# Subcellular compartment assignments of proteins in resting mouse tibialis anterior muscle

Tibialis anterior muscle from the lower leg of mice was collected at rest without induced contraction. It was separated into six fractions by sequential subcellular fractionation and analysed by data-independent acquisition mass spectrometry. Proteins were assigned to compartments from their fractionation profiles.

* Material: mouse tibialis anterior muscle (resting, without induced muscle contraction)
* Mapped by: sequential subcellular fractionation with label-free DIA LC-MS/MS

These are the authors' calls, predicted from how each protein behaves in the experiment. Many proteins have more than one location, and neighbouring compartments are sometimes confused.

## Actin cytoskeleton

| Symbol | Name | Note |
| --- | --- | --- |
| Actb | Actin, cytoplasmic 1 |  |
| Actbl2 | Beta-actin-like protein 2 |  |
| Actn1 | Alpha-actinin-1 |  |
| Actr10 | Actin-related protein 10 |  |
| Actr2 | Actin-related protein 2 |  |
| Actr3 | Actin-related protein 3 |  |
| Arpc1b | Actin-related protein 2/3 complex subunit 1B |  |
| Arpc2 | Actin-related protein 2/3 complex subunit 2 |  |
| Arpc3 | Actin-related protein 2/3 complex subunit 3 |  |
| Arpc4 | Actin-related protein 2/3 complex subunit 4 |  |
| Arpc5 | Actin-related protein 2/3 complex subunit 5 |  |
| Arpc5l | Actin-related protein 2/3 complex subunit 5-like protein |  |
| Cap1 | Adenylyl cyclase-associated protein 1 | UniProt gives cell membrane |
| Capza2 | F-actin-capping protein subunit alpha-2 |  |
| Capzb | F-actin-capping protein subunit beta |  |
| Cfl2 | Cofilin-2 |  |
| Flnb | Filamin-B |  |
| Lasp1 | LIM and SH3 domain protein 1 |  |
| Pfn1 | Profilin-1 |  |
| Tln2 | Talin-2 |  |
| Tmod1 | Tropomodulin-1 |  |
| Tpm1 | Tropomyosin alpha-1 chain |  |
| Tpm3 | Tropomyosin alpha-3 chain |  |
| Tpm4 | Tropomyosin alpha-4 chain |  |

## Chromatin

| Gene name | Description |
| --- | --- |
| H1-2 | Histone H1.2 |
| H1-4 | Histone H1.4 |

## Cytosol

| Gene | Name |
| --- | --- |
| Aars1 | Alanine--tRNA ligase, cytoplasmic |
| Cars1 | Cysteine--tRNA ligase, cytoplasmic |
| Cbr1 | Carbonyl reductase [NADPH] 1 |
| Cdc37 | Hsp90 co-chaperone Cdc37 |
| Gart | Trifunctional purine biosynthetic protein adenosine-3 |
| Gbe1 | 1,4-alpha-glucan-branching enzyme |
| Glo1 | Lactoylglutathione lyase |
| Hspa4 | Heat shock 70 kDa protein 4 |
| Impa1 | Inositol monophosphatase 1 |
| Mat2a | S-adenosylmethionine synthase isoform type-2 |
| Oplah | 5-oxoprolinase |
| Pgls | 6-phosphogluconolactonase |
| Pgm1 | Phosphoglucomutase-1 |
| Phpt1 | 14 kDa phosphohistidine phosphatase |
| Prdx2 | Peroxiredoxin-2 |
| Sars1 | Serine--tRNA ligase, cytoplasmic |
| Sgta | Small glutamine-rich tetratricopeptide repeat-containing protein alpha |
| Ube2m | NEDD8-conjugating enzyme Ubc12 |

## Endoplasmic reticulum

| Gene | Protein name |
| --- | --- |
| Atp2a2 | Sarcoplasmic/endoplasmic reticulum calcium ATPase 2 |
| Canx | Calnexin |
| Ddost | Dolichyl-diphosphooligosaccharide--protein glycosyltransferase 48 kDa subunit |
| Dhrs7b | Dehydrogenase/reductase SDR family member 7B |
| Emc3 | ER membrane protein complex subunit 3 |
| Ephx1 | Epoxide hydrolase 1 |
| Erp29 | Endoplasmic reticulum resident protein 29 |
| Erp44 | Endoplasmic reticulum resident protein 44 |
| H6pd | GDH/6PGL endoplasmic bifunctional protein |
| Mia3 | Transport and Golgi organization protein 1 homolog |
| Minpp1 | Multiple inositol polyphosphate phosphatase 1 |
| P4hb | Protein disulfide-isomerase |
| Pdia3 | Protein disulfide-isomerase A3 |
| Pdia4 | Protein disulfide-isomerase A4 |
| Pigs | GPI-anchor transamidase component PIGS |
| Por | NADPH--cytochrome P450 reductase |
| Rpn1 | Dolichyl-diphosphooligosaccharide--protein glycosyltransferase subunit 1 |
| Sec61b | Protein transport protein Sec61 subunit beta |
| Serpinh1 | Serpin H1 |
| Srpra | Signal recognition particle receptor subunit alpha |
| Ssr1 | Translocon-associated protein subunit alpha |
| Stt3b | Dolichyl-diphosphooligosaccharide--protein glycosyltransferase subunit STT3B |
| Tecr | Very-long-chain enoyl-CoA reductase |
| Tmx1 | Thioredoxin-related transmembrane protein 1 |
| Tmx3 | Protein disulfide-isomerase TMX3 |
| Txndc12 | Thioredoxin domain-containing protein 12 |
| Txndc5 | Thioredoxin domain-containing protein 5 |

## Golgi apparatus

| Gene name | Protein |
| --- | --- |
| Bpnt2 | Golgi-resident adenosine 3',5'-bisphosphate 3'-phosphatase |
| Golga5 | Golgin subfamily A member 5 |

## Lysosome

| Gene | Description |
| --- | --- |
| Ctsb | Cathepsin B |
| Ctsd | Cathepsin D |
| Psap | Prosaposin |

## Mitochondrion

| Symbol | Protein name |
| --- | --- |
| Aars2 | Alanine--tRNA ligase, mitochondrial |
| Abcb7 | Iron-sulfur clusters transporter ABCB7, mitochondrial |
| Acaa2 | 3-ketoacyl-CoA thiolase, mitochondrial |
| Acad8 | Isobutyryl-CoA dehydrogenase, mitochondrial |
| Acads | Short-chain specific acyl-CoA dehydrogenase, mitochondrial |
| Acadsb | Short/branched chain specific acyl-CoA dehydrogenase, mitochondrial |
| Acat1 | Acetyl-CoA acetyltransferase, mitochondrial |
| Aco2 | Aconitate hydratase, mitochondrial |
| Agk | Acylglycerol kinase, mitochondrial |
| Aldh2 | Aldehyde dehydrogenase, mitochondrial |
| Aldh4a1 | Delta-1-pyrroline-5-carboxylate dehydrogenase, mitochondrial |
| Aldh5a1 | Succinate-semialdehyde dehydrogenase, mitochondrial |
| Atp5f1c | ATP synthase F(1) complex subunit gamma, mitochondrial |
| Atp5f1d | ATP synthase F(1) complex subunit delta, mitochondrial |
| Atp5mg | ATP synthase F(0) complex subunit g, mitochondrial |
| Atp5pd | ATP synthase peripheral stalk subunit d, mitochondrial |
| Atp5pf | ATP synthase peripheral stalk subunit F6, mitochondrial |
| Bcat2 | Branched-chain-amino-acid aminotransferase, mitochondrial |
| Bckdk | Branched-chain alpha-ketoacid dehydrogenase kinase |
| Clybl | Citramalyl-CoA lyase, mitochondrial |
| Coq5 | 2-methoxy-6-polyprenyl-1,4-benzoquinol methylase, mitochondrial |
| Coq8a | Atypical kinase COQ8A, mitochondrial |
| Coq9 | Ubiquinone biosynthesis protein COQ9, mitochondrial |
| Cox4i1 | Cytochrome c oxidase subunit 4 isoform 1, mitochondrial |
| Cox5b | Cytochrome c oxidase subunit 5B, mitochondrial |
| Cox6c | Cytochrome c oxidase subunit 6C |
| Cpt2 | Carnitine O-palmitoyltransferase 2, mitochondrial |
| Cs | Citrate synthase, mitochondrial |
| Cyc1 | Cytochrome c1, heme protein, mitochondrial |
| Dbt | Lipoamide acyltransferase component of branched-chain alpha-keto acid dehydrogenase complex, mitochondrial |
| Dhodh | Dihydroorotate dehydrogenase (quinone), mitochondrial |
| Dlat | Dihydrolipoyllysine-residue acetyltransferase component of pyruvate dehydrogenase complex, mitochondrial |
| Dld | Dihydrolipoyl dehydrogenase, mitochondrial |
| Dmac2l | ATP synthase subunit s, mitochondrial |
| Echs1 | Enoyl-CoA hydratase, mitochondrial |
| Eci1 | Enoyl-CoA delta isomerase 1, mitochondrial |
| Etfa | Electron transfer flavoprotein subunit alpha, mitochondrial |
| Etfdh | Electron transfer flavoprotein-ubiquinone oxidoreductase, mitochondrial |
| Fech | Ferrochelatase, mitochondrial |
| Glud1 | Glutamate dehydrogenase 1, mitochondrial |
| Gpd2 | Glycerol-3-phosphate dehydrogenase, mitochondrial |
| Hadha | Trifunctional enzyme subunit alpha, mitochondrial |
| Hibch | 3-hydroxyisobutyryl-CoA hydrolase, mitochondrial |
| Idh3a | Isocitrate dehydrogenase [NAD] subunit alpha, mitochondrial |
| Idh3b | Isocitrate dehydrogenase [NAD] subunit, mitochondrial |
| Idh3g | Isocitrate dehydrogenase [NAD] subunit gamma 1, mitochondrial |
| Ivd | Isovaleryl-CoA dehydrogenase, mitochondrial |
| Lars2 | Probable leucine--tRNA ligase, mitochondrial |
| Letm1 | Mitochondrial proton/calcium exchanger protein |
| Mmut | Methylmalonyl-CoA mutase, mitochondrial |
| Mpc2 | Mitochondrial pyruvate carrier 2 |
| Nadk2 | NAD kinase 2, mitochondrial |
| Ndufa10 | NADH dehydrogenase [ubiquinone] 1 alpha subcomplex subunit 10, mitochondrial |
| Ndufa2 | NADH dehydrogenase [ubiquinone] 1 alpha subcomplex subunit 2 |
| Ndufa3 | NADH dehydrogenase [ubiquinone] 1 alpha subcomplex subunit 3 |
| Ndufb3 | NADH dehydrogenase [ubiquinone] 1 beta subcomplex subunit 3 |
| Ndufs2 | NADH dehydrogenase [ubiquinone] iron-sulfur protein 2, mitochondrial |
| Ndufs4 | NADH dehydrogenase [ubiquinone] iron-sulfur protein 4, mitochondrial |
| Ndufs6 | NADH dehydrogenase [ubiquinone] iron-sulfur protein 6, mitochondrial |
| Ndufs7 | NADH dehydrogenase [ubiquinone] iron-sulfur protein 7, mitochondrial |
| Ndufs8 | NADH dehydrogenase [ubiquinone] iron-sulfur protein 8, mitochondrial |
| Ndufv2 | NADH dehydrogenase [ubiquinone] flavoprotein 2, mitochondrial |
| Nnt | NAD(P) transhydrogenase, mitochondrial |
| Oat | Ornithine aminotransferase, mitochondrial |
| Ogdh | 2-oxoglutarate dehydrogenase complex component E1 |
| Oxct1 | Succinyl-CoA:3-ketoacid coenzyme A transferase 1, mitochondrial |
| Pdhx | Pyruvate dehydrogenase protein X component, mitochondrial |
| Pdk1 | [Pyruvate dehydrogenase (acetyl-transferring)] kinase isozyme 1, mitochondrial |
| Pdp1 | [Pyruvate dehydrogenase [acetyl-transferring]]-phosphatase 1, mitochondrial |
| Pitrm1 | Presequence protease, mitochondrial |
| Pmpca | Mitochondrial-processing peptidase subunit alpha |
| Pmpcb | Mitochondrial-processing peptidase subunit beta |
| Ppif | Peptidyl-prolyl cis-trans isomerase F, mitochondrial |
| Sdha | Succinate dehydrogenase [ubiquinone] flavoprotein subunit, mitochondrial |
| Sqor | Sulfide:quinone oxidoreductase, mitochondrial |
| Suclg1 | Succinate--CoA ligase [ADP/GDP-forming] subunit alpha, mitochondrial |
| Timm17b | Mitochondrial import inner membrane translocase subunit Tim17-B |
| Timm23 | Mitochondrial import inner membrane translocase subunit Tim23 |
| Timm44 | Mitochondrial import inner membrane translocase subunit TIM44 |
| Timm50 | Mitochondrial import inner membrane translocase subunit TIM50 |
| Timm8b | Mitochondrial import inner membrane translocase subunit Tim8 B |
| Timm9 | Mitochondrial import inner membrane translocase subunit Tim9 |
| Tomm40 | Mitochondrial import receptor subunit TOM40 homolog |
| Tomm70 | Mitochondrial import receptor subunit TOM70 |
| Tsfm | Elongation factor Ts, mitochondrial |
| Tufm | Elongation factor Tu, mitochondrial |
| Uqcrc1 | Cytochrome b-c1 complex subunit 1, mitochondrial |
| Uqcrc2 | Cytochrome b-c1 complex subunit 2, mitochondrial |
| Uqcrfs1 | Cytochrome b-c1 complex subunit Rieske, mitochondrial |

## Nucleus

| Gene name | Description |
| --- | --- |
| Dnttip2 | Deoxynucleotidyltransferase terminal-interacting protein 2 |
| H1-0 | Histone H1.0 |
| H1-5 | Histone H1.5 |
| H4c1 | Histone H4 |
| Lmna | Prelamin-A/C |
| Lmnb1 | Lamin-B1 |
| Nup155 | Nuclear pore complex protein Nup155 |

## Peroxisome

| Gene | Name |
| --- | --- |
| Acox1 | Peroxisomal acyl-coenzyme A oxidase 1 |
| Hsd17b4 | Peroxisomal multifunctional enzyme type 2 |
| Pecr | Peroxisomal trans-2-enoyl-CoA reductase |

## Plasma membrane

| Gene name | Protein name |
| --- | --- |
| Atp1a1 | Sodium/potassium-transporting ATPase subunit alpha-1 |
| Atp1b1 | Sodium/potassium-transporting ATPase subunit beta-1 |
| Bcam | Basal cell adhesion molecule |
| Cd151 | CD151 antigen |
| Itga6 | Integrin alpha-6 |
| Itgb1 | Integrin beta-1 |
| Lnpep | Leucyl-cystinyl aminopeptidase |
| Ralb | Ras-related protein Ral-B |
| Snap23 | Synaptosomal-associated protein 23 |
| Stx4 | Syntaxin-4 |

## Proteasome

| Symbol | Description |
| --- | --- |
| Psma1 | Proteasome subunit alpha type-1 |
| Psma2 | Proteasome subunit alpha type-2 |
| Psma4 | Proteasome subunit alpha type-4 |
| Psma5 | Proteasome subunit alpha type-5 |
| Psma6 | Proteasome subunit alpha type-6 |
| Psma7 | Proteasome subunit alpha type-7 |
| Psmb1 | Proteasome subunit beta type-1 |
| Psmb2 | Proteasome subunit beta type-2 |
| Psmb3 | Proteasome subunit beta type-3 |
| Psmb4 | Proteasome subunit beta type-4 |
| Psmb6 | Proteasome subunit beta type-6 |
| Psmb7 | Proteasome subunit beta type-7 |
| Psmc1 | 26S proteasome regulatory subunit 4 |
| Psmc2 | 26S proteasome regulatory subunit 7 |
| Psmc4 | 26S proteasome regulatory subunit 6B |
| Psmd1 | 26S proteasome non-ATPase regulatory subunit 1 |
| Psmd11 | 26S proteasome non-ATPase regulatory subunit 11 |
| Psmd12 | 26S proteasome non-ATPase regulatory subunit 12 |
| Psmd13 | 26S proteasome non-ATPase regulatory subunit 13 |
| Psmd14 | 26S proteasome non-ATPase regulatory subunit 14 |
| Psmd2 | 26S proteasome non-ATPase regulatory subunit 2 |
| Psmd3 | 26S proteasome non-ATPase regulatory subunit 3 |
| Psmd4 | 26S proteasome non-ATPase regulatory subunit 4 |
| Psmd6 | 26S proteasome non-ATPase regulatory subunit 6 |
| Psmd7 | 26S proteasome non-ATPase regulatory subunit 7 |
| Psmd8 | 26S proteasome non-ATPase regulatory subunit 8 |
| Psme1 | Proteasome activator complex subunit 1 |
| Psme2 | Proteasome activator complex subunit 2 |
| Psme3 | Proteasome activator complex subunit 3 |

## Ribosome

| Gene | Protein | Note |
| --- | --- | --- |
| Rpl10 | Large ribosomal subunit protein uL16 |  |
| Rpl10a | Large ribosomal subunit protein uL1 |  |
| Rpl12 | Large ribosomal subunit protein uL11 |  |
| Rpl13 | Large ribosomal subunit protein eL13 |  |
| Rpl13a | Large ribosomal subunit protein uL13 |  |
| Rpl14 | Large ribosomal subunit protein eL14 |  |
| Rpl18 | Large ribosomal subunit protein eL18 |  |
| Rpl21 | Large ribosomal subunit protein eL21 |  |
| Rpl22 | Large ribosomal subunit protein eL22 |  |
| Rpl23 | Large ribosomal subunit protein uL14 |  |
| Rpl23a | Large ribosomal subunit protein uL23 |  |
| Rpl24 | Large ribosomal subunit protein eL24 |  |
| Rpl27 | Large ribosomal subunit protein eL27 |  |
| Rpl27a | Large ribosomal subunit protein uL15 |  |
| Rpl28 | Large ribosomal subunit protein eL28 |  |
| Rpl30 | Large ribosomal subunit protein eL30 |  |
| Rpl31 | Large ribosomal subunit protein eL31 |  |
| Rpl34 | Large ribosomal subunit protein eL34 |  |
| Rpl35a | Large ribosomal subunit protein eL33 |  |
| Rpl37a | Large ribosomal subunit protein eL43 |  |
| Rpl38 | Large ribosomal subunit protein eL38 |  |
| Rpl4 | Large ribosomal subunit protein uL4 |  |
| Rpl5 | Large ribosomal subunit protein uL18 |  |
| Rpl6 | Large ribosomal subunit protein eL6 |  |
| Rpl7 | Large ribosomal subunit protein uL30 |  |
| Rpl7a | Large ribosomal subunit protein eL8 |  |
| Rpl8 | Large ribosomal subunit protein uL2 |  |
| Rpl9 | Large ribosomal subunit protein uL6 |  |
| Rplp0 | Large ribosomal subunit protein uL10 |  |
| Rplp2 | Large ribosomal subunit protein P2 |  |
| Rps11 | Small ribosomal subunit protein uS17 |  |
| Rps12 | Small ribosomal subunit protein eS12 | UniProt gives nucleus and nucleolus |
| Rps13 | Small ribosomal subunit protein uS15 |  |
| Rps14 | Small ribosomal subunit protein uS11 |  |
| Rps15 | Small ribosomal subunit protein uS19 |  |
| Rps15a | Small ribosomal subunit protein uS8 |  |
| Rps16 | Small ribosomal subunit protein uS9 |  |
| Rps19 | Small ribosomal subunit protein eS19 |  |
| Rps2 | Small ribosomal subunit protein uS5 |  |
| Rps20 | Small ribosomal subunit protein uS10 |  |
| Rps21 | Small ribosomal subunit protein eS21 |  |
| Rps23 | Small ribosomal subunit protein uS12 |  |
| Rps25 | Small ribosomal subunit protein eS25 |  |
| Rps27 | Small ribosomal subunit protein eS27 |  |
| Rps29 | Small ribosomal subunit protein uS14 |  |
| Rps3 | Small ribosomal subunit protein uS3 |  |
| Rps3a | Small ribosomal subunit protein eS1 |  |
| Rps4x | Small ribosomal subunit protein eS4 |  |
| Rps5 | Small ribosomal subunit protein uS7 |  |
| Rps6 | Small ribosomal subunit protein eS6 |  |
| Rps8 | Small ribosomal subunit protein eS8 |  |
| Rps9 | Small ribosomal subunit protein uS4 |  |
| Rpsa | Small ribosomal subunit protein uS2 |  |

In muscle, the ER category includes a sarcoplasmic reticulum calcium pump, Atp2a2. Mitochondrial assignments include citrate synthase, Idh3g and Etfa.